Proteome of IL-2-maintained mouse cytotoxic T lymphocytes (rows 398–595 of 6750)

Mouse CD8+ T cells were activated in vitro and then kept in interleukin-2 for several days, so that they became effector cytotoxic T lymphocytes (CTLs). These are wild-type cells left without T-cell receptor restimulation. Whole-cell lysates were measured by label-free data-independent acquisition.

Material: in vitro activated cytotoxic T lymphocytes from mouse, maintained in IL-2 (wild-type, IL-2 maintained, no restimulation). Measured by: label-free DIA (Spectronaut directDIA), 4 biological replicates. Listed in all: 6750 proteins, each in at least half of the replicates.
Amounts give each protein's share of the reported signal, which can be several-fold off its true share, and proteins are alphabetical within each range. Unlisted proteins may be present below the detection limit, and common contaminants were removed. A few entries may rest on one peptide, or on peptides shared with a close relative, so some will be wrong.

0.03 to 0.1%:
gene	description
Aars1	Alanine--tRNA ligase, cytoplasmic
Acadl	Long-chain specific acyl-CoA dehydrogenase, mitochondrial
Acot7	Cytosolic acyl coenzyme A thioester hydrolase
Akr1b1	Aldo-keto reductase family 1 member B1
Alyref	THO complex subunit 4
Anxa5	Annexin A5
Ap2b1	AP-2 complex subunit beta
Arhgef1	Rho guanine nucleotide exchange factor 1
Arpc3	Actin-related protein 2/3 complex subunit 3
Asns	Asparagine synthetase [glutamine-hydrolyzing]
Capn2	Calpain-2 catalytic subunit
Caprin1	Caprin-1
Casp8	Caspase-8
Cbx3	Chromobox protein homolog 3
Cdk1	Cyclin-dependent kinase 1
Copb1	Coatomer subunit beta
Copb2	Coatomer subunit beta'
Ctsd	Cathepsin D
Dcps	m7GpppX diphosphatase
Ddost	Dolichyl-diphosphooligosaccharide--protein glycosyltransferase 48 kDa subunit
Ddx1	ATP-dependent RNA helicase DDX1
Diaph1	Protein diaphanous homolog 1
Dock2	Dedicator of cytokinesis protein 2
Eif2s2	Eukaryotic translation initiation factor 2 subunit 2
Eif3i	Eukaryotic translation initiation factor 3 subunit I
Elavl1	ELAV-like protein 1
Etf1	Eukaryotic peptide chain release factor subunit 1
Fau	Ubiquitin-like FUBI-ribosomal protein eS30 fusion protein
Fmnl1	Formin-like protein 1
Galk1	Galactokinase
Glud1	Glutamate dehydrogenase 1, mitochondrial
Gmps	GMP synthase [glutamine-hydrolyzing]
Gnb1	Guanine nucleotide-binding protein G(I)/G(S)/G(T) subunit beta-1
Gstp1	Glutathione S-transferase P 1
Gvin1	Interferon-induced very large GTPase 1
Hk2	Hexokinase-2
Hnrnpa0	Heterogeneous nuclear ribonucleoprotein A0
Inpp5d	Phosphatidylinositol 3,4,5-trisphosphate 5-phosphatase 1
Ipo7	Importin-7
Kifc1	Kinesin-like protein KIFC1
Larp1	La-related protein 1
Lgals3	Galectin-3
Lig1	DNA ligase 1
Lonp1	Lon protease homolog, mitochondrial
Lrpprc	Leucine-rich PPR motif-containing protein, mitochondrial
Lsp1	Lymphocyte-specific protein 1
Macf1	Microtubule-actin cross-linking factor 1, isoforms 1/2/3/4
Mbd1	Methyl-CpG-binding domain protein 1
Myl6	Myosin light polypeptide 6
Naca	Nascent polypeptide-associated complex subunit alpha, muscle-specific form
Nap1l1	Nucleosome assembly protein 1-like 1
Nasp	Nuclear autoantigenic sperm protein
Nop58	Nucleolar protein 58
Nudc	Nuclear migration protein nudC
Numa1	Nuclear mitotic apparatus protein 1
Pak2	Serine/threonine-protein kinase PAK 2
Pebp1	Phosphatidylethanolamine-binding protein 1
Pfkl	ATP-dependent 6-phosphofructokinase, liver type
Ppa1	Inorganic pyrophosphatase
Prdx2	Peroxiredoxin-2
Prmt1	Protein arginine N-methyltransferase 1
Psma4	Proteasome subunit alpha type-4
Psma6	Proteasome subunit alpha type-6
Psmc6	26S proteasome regulatory subunit 10B
Psmd11	26S proteasome non-ATPase regulatory subunit 11
Ptges3	Prostaglandin E synthase 3
Ptpn6	Tyrosine-protein phosphatase non-receptor type 6
Rab13	Ras-related protein Rab-13
Rab7a	Ras-related protein Rab-7a
Ranbp2	E3 SUMO-protein ligase RanBP2
Rangap1	Ran GTPase-activating protein 1
Rap1a	Ras-related protein Rap-1A
Rbm10	RNA-binding protein 10
Rbm3	RNA-binding protein 3
Rbmx	RNA-binding motif protein, X chromosome
Rhoc	Rho-related GTP-binding protein RhoC
Rpl21	Large ribosomal subunit protein eL21
Rpl29	Large ribosomal subunit protein eL29
Rps26	Small ribosomal subunit protein eS26
Rrm1	Ribonucleoside-diphosphate reductase large subunit
Rsl1d1	Ribosomal L1 domain-containing protein 1
Rtcb	RNA-splicing ligase RtcB homolog
Ruvbl1	RuvB-like 1
Samhd1	Deoxynucleoside triphosphate triphosphohydrolase SAMHD1
Sec31a	Protein transport protein Sec31A
Septin1	Septin-1
Septin7	Septin-7
Sf3b2	Splicing factor 3B subunit 2
Sh3bgrl3	SH3 domain-binding glutamic acid-rich-like protein 3
Smchd1	Structural maintenance of chromosomes flexible hinge domain-containing protein 1
Snrpb	Small nuclear ribonucleoprotein-associated protein B
Snrpd2	Small nuclear ribonucleoprotein Sm D2
Snu13	NHP2-like protein 1
Srm	Spermidine synthase
Srrm2	Serine/arginine repetitive matrix protein 2
Srsf2	Serine/arginine-rich splicing factor 2
Srsf3	Serine/arginine-rich splicing factor 3
Taldo1	Transaldolase
Tardbp	TAR DNA-binding protein 43
Tecpr1	Tectonin beta-propeller repeat-containing protein 1
Tmed9	Transmembrane emp24 domain-containing protein 9
Tmsb10	Thymosin beta-10
Top2b	DNA topoisomerase 2-beta
Tpt1	Translationally-controlled tumor protein
Tuba1c	Tubulin alpha-1C chain
Tubb6	Tubulin beta-6 chain
U2af2	Splicing factor U2AF 65 kDa subunit
Ube2n	Ubiquitin-conjugating enzyme E2 N
Ube2v1	Ubiquitin-conjugating enzyme E2 variant 1
Usp5	Ubiquitin carboxyl-terminal hydrolase 5
Yars1	Tyrosine--tRNA ligase, cytoplasmic
Ybx3	Y-box-binding protein 3
Ywhaq	14-3-3 protein theta

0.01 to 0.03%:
gene	description
Abce1	ATP-binding cassette sub-family E member 1
Acaca	Acetyl-CoA carboxylase 1
Aldh9a1	4-trimethylaminobutyraldehyde dehydrogenase
Api5	Apoptosis inhibitor 5
Aprt	Adenine phosphoribosyltransferase
Atp2a2	Sarcoplasmic/endoplasmic reticulum calcium ATPase 2
Bzw1	eIF5-mimic protein 2
Cacybp	Calcyclin-binding protein
Casp3	Caspase-3
Cdc37	Hsp90 co-chaperone Cdc37
Dbnl	Drebrin-like protein
Ddx46	Probable ATP-dependent RNA helicase DDX46
Dek	Protein DEK
Dkc1	H/ACA ribonucleoprotein complex subunit DKC1
Dock8	Dedicator of cytokinesis protein 8
Eif3d	Eukaryotic translation initiation factor 3 subunit D
Eif4g2	Eukaryotic translation initiation factor 4 gamma 2
Erap1	Endoplasmic reticulum aminopeptidase 1
Farsb	Phenylalanine--tRNA ligase beta subunit
Fkbp1a	Peptidyl-prolyl cis-trans isomerase FKBP1A
Fkbp3	Peptidyl-prolyl cis-trans isomerase FKBP3
Hadha	Trifunctional enzyme subunit alpha, mitochondrial
Hars1	Histidine--tRNA ligase, cytoplasmic
Hcfc1	Host cell factor 1
Hdlbp	Vigilin
Heatr1	HEAT repeat-containing protein 1
Hmgcs1	Hydroxymethylglutaryl-CoA synthase, cytoplasmic
Hnrnpul2	Heterogeneous nuclear ribonucleoprotein U-like protein 2
Hsdl2	Hydroxysteroid dehydrogenase-like protein 2
Immt	MICOS complex subunit Mic60
Kpna2	Importin subunit alpha-1
Matr3	Matrin-3
Me2	NAD-dependent malic enzyme, mitochondrial
Ncapd2	Condensin complex subunit 1
Ncor1	Nuclear receptor corepressor 1
Nherf1	Na(+)/H(+) exchange regulatory cofactor NHE-RF1
Nucb1	Nucleobindin-1
Nudcd2	NudC domain-containing protein 2
Pafah1b1	Platelet-activating factor acetylhydrolase IB subunit beta
Pds5a	Sister chromatid cohesion protein PDS5 homolog A
Pfas	Phosphoribosylformylglycinamidine synthase
Plekhf1	Pleckstrin homology domain-containing family F member 1
Ppid	Peptidyl-prolyl cis-trans isomerase D
Ppp2ca	Serine/threonine-protein phosphatase 2A catalytic subunit alpha isoform
Prps1	Ribose-phosphate pyrophosphokinase 1
Psma3	Proteasome subunit alpha type-3
Psma5	Proteasome subunit alpha type-5
Psmb2	Proteasome subunit beta type-2
Psmb4	Proteasome subunit beta type-4
Psmb8	Proteasome subunit beta type-8
Psmc1	26S proteasome regulatory subunit 4
Psmc4	26S proteasome regulatory subunit 6B
Psmc5	26S proteasome regulatory subunit 8
Psmd13	26S proteasome non-ATPase regulatory subunit 13
Psmd3	26S proteasome non-ATPase regulatory subunit 3
Psmd6	26S proteasome non-ATPase regulatory subunit 6
Puf60	Poly(U)-binding-splicing factor PUF60
Qars1	Glutamine--tRNA ligase
Rab11b	Ras-related protein Rab-11B
Ralgapa2	Ral GTPase-activating protein subunit alpha-2
Raly	RNA-binding protein Raly
Rnh1	Ribonuclease inhibitor
Rpl36a	Large ribosomal subunit protein eL42
Sae1	SUMO-activating enzyme subunit 1
Septin11	Septin-11
Sf3a1	Splicing factor 3A subunit 1
Slc25a4	ADP/ATP translocase 1
Smc1a	Structural maintenance of chromosomes protein 1A
Smc3	Structural maintenance of chromosomes protein 3
Snrpa	U1 small nuclear ribonucleoprotein A
Srsf7	Serine/arginine-rich splicing factor 7
Ssrp1	FACT complex subunit SSRP1
St13	Hsc70-interacting protein
Strap	Serine-threonine kinase receptor-associated protein
Taf15	TAF15 RNA polymerase II, TATA box binding protein (TBP)-associated factor
Tars1	Threonine--tRNA ligase 1, cytoplasmic
Themis	Protein THEMIS
Tnpo1	Transportin-1
Txnl1	Thioredoxin-like protein 1
Uba2	SUMO-activating enzyme subunit 2
Ube2i	SUMO-conjugating enzyme UBC9
Upf1	Regulator of nonsense transcripts 1
Vasp	Vasodilator-stimulated phosphoprotein
Ywhag	14-3-3 protein gamma
Zap70	Tyrosine-protein kinase ZAP-70